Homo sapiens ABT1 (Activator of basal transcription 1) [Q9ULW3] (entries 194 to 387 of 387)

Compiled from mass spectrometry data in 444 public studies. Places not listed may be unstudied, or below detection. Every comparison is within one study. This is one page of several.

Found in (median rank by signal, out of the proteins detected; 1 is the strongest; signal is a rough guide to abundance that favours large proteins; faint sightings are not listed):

- articular chondrocytes — rank 4000 of 7200 (1 study)
- OCI-AML5 cells — rank 3700 of 5900 (1 study)
- SEM cells — rank 4300 of 8100 (1 study)
- GAMG cells — rank 4000 of 7000 (2 studies, 3300 to 4700)
- peripheral blood leukemia cells — rank 3600 of 5500 (1 study)
- HCCLM3 cells — rank 3700 of 5800 (1 study)
- MEG-01 cells — rank 4100 of 7300 (2 studies, 3600 to 4700)
- skin fibroblasts — rank 4200 of 7300 (2 studies, 3800 to 4500)
- vertebra bone marrow — rank 3600 of 5400 (1 study)
- A549-ACE2 cells — rank 3800 of 6000 (2 studies, 3200 to 4300)
- liver endothelial cells — rank 4500 of 8400 (1 study)
- double-positive cells — rank 3700 of 5800 (1 study)
- BT-20 cells — rank 4400 of 8100 (1 study)
- 22Rv1 cells — rank 4000 of 6700 (3 studies, 3200 to 4100)
- bone marrow mesenchymal stem cells — rank 4100 of 7100 (1 study)
- U1 cells (Homo sapiens with Human immunodeficiency virus 1) — rank 4000 of 6400 (1 study)
- neurons — rank 3800 of 5800 (1 study)
- Mono-Mac-6 cells — rank 3800 of 6000 (1 study)
- JeKo-1 cells — rank 3700 of 5500 (1 study)
- proximal tubular epithelial cells — rank 4000 of 6400 (1 study)
- HEK293T cells (Homo sapiens with Severe acute respiratory syndrome coronavirus 2) — rank 3600 of 5200 (1 study)
- leukemic stem/progenitor cells — rank 4400 of 7800 (1 study)
- Calu-3 cells (Homo sapiens with Severe acute respiratory syndrome coronavirus 2) — rank 4300 of 7500 (2 studies, 3900 to 4700)
- KG-1a cells — rank 3900 of 6000 (1 study)
- PC-3 cells — rank 4400 of 7600 (3 studies, 3500 to 4700)
- blood outgrowth endothelial cells — rank 4600 of 8300 (1 study)
- LS180 cells — rank 5300 of 11000 (1 study)
- lymphoma cell lines — rank 4800 of 9100 (1 study)
- Caco-2 cells (Homo sapiens with Severe acute respiratory syndrome coronavirus 2) — rank 4000 of 6100 (2 studies, 3400 to 4500)
- BT-549 cells — rank 4000 of 6100 (2 studies, 3000 to 4900)
- PNT1A cells — rank 3700 of 5300 (1 study)
- mobilized peripheral blood CD34+ cells — rank 4600 of 8300 (1 study)
- A549-ACE2 cells (Homo sapiens with Severe acute respiratory syndrome coronavirus 2) — rank 4000 of 6000 (2 studies, 3700 to 4300)
- OCI-Ly1 cells — rank 4600 of 7900 (1 study)
- cholangiocytes — rank 4500 of 7500 (1 study)
- tumor pericytes — rank 3900 of 5600 (1 study)
- SKM-1 cells — rank 4000 of 6000 (1 study)
- cardiac endothelial cells — rank 4700 of 8400 (1 study)
- SKOV3-IP1 cells — rank 4100 of 6300 (1 study)
- SD-1 cells — rank 3900 of 5700 (1 study)
- DU145 cells — rank 4100 of 6000 (1 study)
- OECM-1 cells — rank 4300 of 6700 (1 study)
- SET-2 cells — rank 4000 of 5900 (1 study)
- TEX cells — rank 4300 of 6800 (1 study)
- MEL202 R625G-DEG cells — rank 4700 of 7900 (1 study)
- iPSC-derived endothelial cells — rank 4300 of 6700 (1 study)
- THP-1 cells — rank 4200 of 6100 (7 studies, 2400 to 4800)
- ME-1 cells — rank 4000 of 5800 (1 study)
- H460 cells — rank 4300 of 6500 (1 study)
- liver sinusoidal endothelial cells — rank 4400 of 6800 (1 study)
- breast — rank 4100 of 5900 (1 study)
- TT cells — rank 4800 of 8100 (1 study)
- Caco-2 cells — rank 4600 of 7400 (1 study)
- iPSC-derived dopaminergic neurons — rank 5000 of 8800 (1 study)
- mesenchymal stem cells — rank 4600 of 7200 (2 studies, 4000 to 5200)
- NCI-H1568 cells — rank 4600 of 7200 (1 study)
- MOLT-4 cells — rank 4300 of 6100 (1 study)
- LNCaP cells — rank 4400 of 6600 (3 studies, 2600 to 4700)
- A549 cells (Homo sapiens with Simian adenovirus Y25 with Severe acute respiratory syndrome coronavirus 2) — rank 4400 of 6400 (1 study)
- hTERT RPE-1 cells — rank 4800 of 7800 (2 studies, 4600 to 5200)
- cancer cell lines — rank 4600 of 6900 (2 studies, 4500 to 4700)
- endothelial colony forming cells — rank 5100 of 8300 (1 study)
- lung — rank 5500 of 9800 (2 studies, 5300 to 5700)
- jejunal enteroids — rank 4600 of 6700 (1 study)
- HFFF2 cells (Homo sapiens with Human betaherpesvirus 5) — rank 4700 of 6800 (1 study)
- KM12SM cells — rank 4600 of 6700 (1 study)
- LM2 cells — rank 4900 of 7400 (1 study)
- neural stem cells — rank 5200 of 8400 (2 studies, 4400 to 6100)
- SW1990 cells — rank 4800 of 7000 (1 study)
- iPSC-derived neurons — rank 5400 of 8200 (2 studies, 5300 to 5600)
- HFFF-TERT fibroblasts (Homo sapiens with Human betaherpesvirus 5) — rank 5400 of 7800 (1 study)
- medulloblastoma — rank 5600 of 8200 (1 study)
- medulloblastoma tumor — rank 5700 of 8300 (1 study)
- induced neurons — rank 5800 of 8700 (2 studies, 5000 to 6600)
- ARPE-19 cells — rank 5800 of 8300 (1 study)
- kidney tubular epithelial cells — rank 6200 of 9200 (1 study)
- ovarian tumor — rank 6100 of 8900 (1 study)

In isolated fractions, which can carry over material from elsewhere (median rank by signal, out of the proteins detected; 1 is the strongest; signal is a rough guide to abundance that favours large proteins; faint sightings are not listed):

- HCT116 cells, nucleoli — rank 180 of 970 (1 study)
- HEK293 cells, chromatin — rank 650 of 4500 (1 study)
- HEK293F cells, nucleus — rank 890 of 5100 (1 study)
- U2OS cells, chromatin — rank 760 of 3600 (2 studies, 590 to 920)
- HEK293 cells, Sarkosyl-soluble fraction — rank 750 of 3300 (1 study)
- foreskin fibroblasts, nucleus — rank 1300 of 4500 (1 study)
- naive pluripotent stem cells, chromatin — rank 1600 of 5600 (1 study)

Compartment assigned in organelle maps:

- nucleus — U2OS cells, NCI-H1568 cells, NCI-H1975 cells, NCI-H2009 cells, Flp-In 293 cells, iNeurons, HCT116 cells
- nucleus, including nucleolus — HCC827 cells, MCF7 cells, NCI-H322 cells, U251 cells

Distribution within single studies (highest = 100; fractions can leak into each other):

- PLB-985 cells 100, HL-60 cells 86, KG-1 cells 84, UT-7 cells 75, down to OCI-AML3 cells 20
- RPMI-7951 cells 100, SK-MEL-3 cells 27, G-361 cells 21, SH-4 cells 18, down to A375 cells 11
- KYSE-270 cells 100, SU.86.86 cells 66, TT cells 36, COR-L24 cells 20
- induced pluripotent stem cells 100, HUVEC 30, iPSC-derived endothelial cells 30
- HCT116 cells 100, HEK293T cells 91, U2OS cells 50, RPE1 cells 27
- HepG2 cells 100, HuH-6 cells 79, PLC/PRF/5 cells 73, HuH-1 cells 68, down to SNU-387 cells 18
- SK-MEL-147 cells 100, Jurkat cells 94, K562 cells 84, BLM cells 77, down to MCF7 cells 47
- HepG2 cells 100, Huh-6 cells 79, PLC/PRF/5 cells 73, HuH-1 cells 68, down to SNU-387 cells 18
- K562 cells 100, NOMO-1 cells 47, MOLM-16 cells 45

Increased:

- NS1 G184R vs NS1 G184 virus (F103/M106 background), in human A549 cells: 1.8× (n=6)
- NS1 G184R vs NS1 G184 virus (dsRNA-binding mutant, F103/M106 background), in human A549 cells: 1.6× (n=6)
- influenza A virus infection (18 h) vs mock, in human A549 cells: 1.6× (n=3)
- triple-negative breast tumor vs matched adjacent non-tumor tissue, in surgically resected breast tissue from patients with triple-negative breast cancer: quantified only in TNBC tumor (n=9)
- colon tumour vs non-tumour mucosa, in extracellular vesicles isolated from the interstitium of human colon tissue: 5.7× (n=10)
- invasive carcinoma vs FOXJ1-negative epithelium, in laser-microdissected epithelial cells from human fallopian tube lesions and high-grade serous carcinoma: 2.8× (n=6)
- MG132 vs untreated, in wild type, in cytosolic fraction of human HEK293 cells: 1.7× (n=3)
- MLN4924 (2 µM, 24 h) vs DMSO, in human HEK293T cells: 2.1× (n=3)
- MLN4924 vs DMSO in complete medium, in human HEK293T cells: 1.6× (n=4)
- iPSC 201B7 vs parental dermal fibroblasts, in human induced pluripotent stem cells 201B7 vs human dermal fibroblasts HDF1388 in culture: 2.1× (n=3)
- MALAT1 knockdown vs negative control, in human LM3 hepatocellular carcinoma cells: 2.1× (n=3)
- ALKAL2 with lorlatinib vs ALKAL2 alone, 24 h, in human NB1 neuroblastoma cells: 1.3× (n=2)
- H2O2 (20 min) vs untreated, in chromatin fraction of human U2OS cells: 1.5× (n=4)
- H2O2 (60 min) vs untreated, in chromatin fraction of human U2OS cells: 1.7× (n=4)

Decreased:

- EBV infection (4 days) vs uninfected, in primary B cells isolated from human peripheral blood and cultured: 1.4× (n=3)
- EBV infection (7 days) vs uninfected, in primary B cells isolated from human peripheral blood and cultured: 1.6× (n=3)
- EBV infection (14 days) vs uninfected, in primary B cells isolated from human peripheral blood and cultured: 1.4× (n=3)
- EBV infection (28 days) vs uninfected, in primary B cells isolated from human peripheral blood and cultured: 1.4× (n=3)
- SARS-CoV-2 infection (24 h) vs mock, in human Calu-3 cells: 1.4× (n=3)
- day 43 vs day 0 of differentiation, in human cerebral organoids derived from stem cells: 2× (n=4)
- day 70 vs day 0 of differentiation, in human cerebral organoids derived from stem cells: 2× (n=4)
- day 120 vs day 0 of differentiation, in human cerebral organoids derived from stem cells: 2.2× (n=4)
- 14 days of differentiation (PBS) vs undifferentiated, in human neural stem cells differentiated in culture for 14 days vs human neural stem cells in culture: 1.7× (n=3)
- doxycycline-induced EWSR1-FLI1 knockdown vs untreated, in human EW-1 Ewing sarcoma cells with doxycycline-inducible EWSR1-FLI1 shRNA: 1.5× (n=3)
- COX6B1 knockout vs wild type, in human HEK293 cells: 1.6× (n=3)
- chronic heat stress 39 °C for 4 days vs 37 °C, Hsp90β knockout, in human HEK293T cells: 1.6× (n=3)
- 14 days on 3D PDMS scaffolds vs day 0, in CD34-positive hematopoietic stem cells from mobilized peripheral blood of healthy donors, expanded in vitro: 1.7× (n=4)
- sodium butyrate (0.5 mM, 5 days) vs undifferentiated, in human HL-60 clone 15 cells: 2.1× (n=4)
- sodium butyrate plus IL-5 (5 days) vs undifferentiated, in human HL-60 clone 15 cells: 2× (n=4)
- induced hepatocytes vs iPSCs, both control, in induced hepatocytes differentiated from human iPSCs in culture vs human induced pluripotent stem cells: quantified only in iPSC control (n=5)
- day 1 vs day 0 of neuronal differentiation, in H9 human embryonic stem cells differentiating into induced neurons by NGN2 induction: 1.9× (n=2)
- day 2 vs day 0 of neuronal differentiation, in H9 human embryonic stem cells differentiating into induced neurons by NGN2 induction: 2.6× (n=2)
- day 4 vs day 0 of neuronal differentiation, in H9 human embryonic stem cells differentiating into induced neurons by NGN2 induction: 2.6× (n=2)
- day 6 vs day 0 of neuronal differentiation, in H9 human embryonic stem cells differentiating into induced neurons by NGN2 induction: 3× (n=2); this study has 3 more such comparisons
- day 7 of neuronal induction vs undifferentiated iPSCs, in human iPSC-derived cells carrying doxycycline-inducible NGN2, cultured feeder-free: 3.2× (n=3)
- day 14 of neuronal induction vs undifferentiated iPSCs, in human iPSC-derived cells carrying doxycycline-inducible NGN2, cultured feeder-free: 2.6× (n=3)
- day 60 vs day 5 of maturation, wild type, in human iPSC-derived cardiomyocytes: quantified only in WT day 5 (n=3)
- iPSC-derived endothelial cells (day 21) vs undifferentiated iPSCs, in human iPSC-derived endothelial cells vs human induced pluripotent stem cells: 3.3× (n=3)
- day 17 of differentiation vs day 0, in human induced pluripotent stem cells differentiated into keratinocytes in culture: 1.9× (n=5)
- day 7 of neuronal differentiation vs undifferentiated iPSCs, in human KOLF2.1J iPSCs differentiated into neurons in culture: 4.5× (n=5)
- day 28 of neuronal differentiation vs undifferentiated iPSCs, in human KOLF2.1J iPSCs differentiated into neurons in culture: quantified only in day 0 (n=5)
- day 17 of differentiation vs day 0 iPSCs, in human Ff-I01 iPSCs differentiated into hepatocyte-like cells in 2D culture: 1.7× (n=2)
- day 21 of differentiation vs day 0 iPSCs, in human Ff-I01 iPSCs differentiated into hepatocyte-like cells in 2D culture: 1.6× (n=3)
- basal-out suspension culture vs Matrigel culture, both in differentiation medium for 6 days, in human jejunal enteroids derived from adult stem cells: 5.3× (n=4)
- apical-out suspension culture vs Matrigel culture, both in differentiation medium for 6 days, in human jejunal enteroids derived from adult stem cells: 2.7× (n=4)
- heat shock (0 h recovery) vs mock shock, in NP-40-soluble proteins of human K562 cells: 1.9× (n=3)
- heat shock (1 h recovery) vs mock shock, in NP-40-soluble proteins of human K562 cells: 1.6× (n=3)
- heat shock (2 h recovery) vs mock shock, in NP-40-soluble proteins of human K562 cells: 1.6× (n=3)
- heat shock (3 h recovery) vs mock shock, in NP-40-soluble proteins of human K562 cells: 1.6× (n=3)
- ATP6V1E1 knockdown vs non-targeting control, in lysosomes isolated by Lyso-IP from human K562 CRISPRi cells (total lysosomal extract): 2.9× (n=3)
- LNCaP prostate cancer cells vs benign RWPE-1 cells, both in MEM, in human LNCaP prostate cancer cells vs human RWPE-1 benign prostate epithelial cells: 1.6× (n=3)
- 10 nM R1881 vs ethanol vehicle, in human LNCaP cells grown in charcoal-stripped serum medium: 1.7× (n=3)
- day 15 of differentiation vs day 0, wild type, in human LUHMES cells differentiated towards neurons in culture: 3.7× (n=3)
- palbociclib (7 days) vs DMSO, in serum-containing medium, in human MDA-MB-231 breast cancer cells: 2.9× (n=2)
- palbociclib (7 days) vs DMSO, serum-free medium for the last 24 h, in human MDA-MB-231 breast cancer cells: 2.2× (n=3)
- RMC-7977 (168 h) vs DMSO, in human PANC-1 pancreatic cancer cells: 1.6× (n=3)
- 5 uM brequinar (24 h) vs DMSO, in human PaTu-8902 pancreatic cancer cells: 1.8× (n=3)
- 500 nM brequinar (7 days) vs DMSO, in human PaTu-8902 pancreatic cancer cells: 2.1× (n=3)
- 5 uM brequinar (7 days) vs DMSO, in human PaTu-8902 pancreatic cancer cells: 2.5× (n=3)
- 5 uM brequinar (24 h) vs DMSO, in human PaTu-8988T pancreatic cancer cells: 2.4× (n=3)
- PC3 prostate cancer cells vs benign RWPE-1 cells, both in MEM, in human PC3 prostate cancer cells vs human RWPE-1 benign prostate epithelial cells: 1.6× (n=3)
- day 3 vs day 0 of neuronal induction, 2D culture, in human ReNcell neural stem cells differentiated into neurons: 2.2× (n=2)
- day 8 vs day 0 of neuronal induction, 2D culture, in human ReNcell neural stem cells differentiated into neurons: 2.9× (n=2)
- day 18 vs day 0 of neuronal induction, 2D culture, in human ReNcell neural stem cells differentiated into neurons: 2.6× (n=2)
- day 3 vs day 0 of neuronal induction, 3D culture, in human ReNcell neural stem cells differentiated into neurons: 1.5× (n=2)
- FT671 vs DMSO, undifferentiated, in human SH-SY5Y neuroblastoma cells: 2.5× (n=3)
- MVA infection (12 h) vs mock-infected (12 h), in PMA-differentiated human THP-1 macrophages: 1.6× (n=2)
- MVA infection with cytosine arabinoside (12 h) vs mock-infected (12 h), in PMA-differentiated human THP-1 macrophages: 1.7× (n=2)
- PMA-differentiated M0 macrophages vs undifferentiated THP-1 monocytes, in PMA-differentiated human THP-1 macrophages vs human THP-1 cells: 2× (n=3)
- DON vs untreated, in human U1 promonocytic cells latently infected with HIV-1: 1.5× (n=3)
- DON plus prostratin vs untreated, in human U1 promonocytic cells latently infected with HIV-1: 1.6× (n=3)
- 39 °C vs 37 °C in non-silencing control cells, in human U-2 OS osteosarcoma cells: quantified only in control 37 °C (n=4)
- DON vs untreated, in human U937 promonocytic cells: 1.4× (n=3)
- DON plus prostratin vs untreated, in human U937 promonocytic cells: 1.4× (n=3)
- aging vs control, in human WI-38 fibroblast cells: 2.3×

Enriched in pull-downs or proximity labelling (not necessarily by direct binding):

- modified AMANZI A RNA pull-down vs sense control RNA pull-down, in RNA pull-downs from nuclear extract of human cultured cells: quantified only in AMANZI A modified (n=3)
- AMANZI G RNA pull-down vs sense control RNA pull-down, in RNA pull-downs from nuclear extract of human cultured cells: quantified only in AMANZI G (n=3)
- ADAR1 p110 wild-type bait vs GFP control bait, interferon treated, in tagged-bait pull-downs from human Flp-In T-REx 293 cells: quantified only in p110 WT IFN (n=3)
- anti-IGF2BP3 pull-down with RNase wash vs control IgG, DMSO vehicle, in anti-IGF2BP3 or control IgG immunoprecipitates from human HCT116 cells: quantified only in IGF2BP3 DMSO RNase (n=3)
- wild-type HA-N-MYC pull-down vs control pull-down, in anti-HA pull-downs from human HEK293 cells: 2.1× (n=2)
- P44L HA-N-MYC pull-down vs control pull-down, in anti-HA pull-downs from human HEK293 cells: 2.2× (n=2)
- BirA-RAD18 vs BirA control, both UV-exposed with biotin, in streptavidin pull-downs from human HEK-293 cells expressing AP-ubiquitin and BirA constructs: 2.7× (n=3)
- Flag-GNL3 pull-down vs Flag vector control pull-down, in anti-Flag pull-downs from human HEK293 cells stably expressing Flag vector or Flag-GNL3: quantified only in Flag-GNL3 (n=3)
- Flag-YTHDC1 pull-down vs empty vector pull-down, in anti-FLAG pull-downs from human HEK293T cells: 3.7× (n=3)
- EV RNA-tagged pull-down vs control, 1 h co-incubation, in RNA-binding protein pull-downs from human Jurkat T cells co-incubated with EVs from RBE cells: 4.9× (n=3)

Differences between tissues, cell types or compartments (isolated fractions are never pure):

- nucleus vs cytosol, resting cells, in Homo sapiens CD4+ T cells: 2.5× higher (n=3)
- nucleus vs cytoplasm in mock-infected cells, in Homo sapiens cultured cells: quantified only in mock nucleus (n=4)
- fibroblasts vs iPSCs, in Homo sapiens: 1.8× lower (n=3)
- HCT116 vs HCT15 cells, both with BSA vehicle, in Homo sapiens: 1.6× higher (n=6)
- nuclear fraction vs cytoplasmic fraction, in Homo sapiens HEK293F cells: 10× higher (n=4)
- HepG2 cells vs PH5CH hepatocytes, in Homo sapiens: 2.2× higher (n=3)
- HUVECs vs iPSCs, in Homo sapiens: 3.1× lower (n=3)
- CD44-negative GLAST-negative oligodendrocyte-like cells vs CD44-positive GLAST-positive astrocyte-like cells, in sorted cells of the IDH1-mutant astrocytoma-derived line LGG275 after growth factor withdrawal: 1.8× higher (n=3)
- nucleus vs whole cell input, in human neural stem cells: 1.6× higher (n=4)
- nucleus vs cytosol, in human neural stem cells: 1.8× higher (n=4)
- hSYN1::dTomato+ neurons vs SOX2::EGFP+ progenitors at day 40, in Homo sapiens: 1.5× lower (n=3)

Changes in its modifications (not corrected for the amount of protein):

- K40 acetylation (Q9ULW3): HDAC3 knockout with catalytically inactive HDAC3 vs wild type, in human HAP1 cells: 1.5× higher (n=3)
- S262 phosphorylation (Q9ULW3): vvDD-IL2 vaccinia virus infection vs mock, in human PANC-1 pancreatic carcinoma cells: 1.4× higher (n=4)
- S267 phosphorylation (Q9ULW3): 10% serum (10 min) vs untreated, in human ML-1 cells: 5.2× lower (n=4)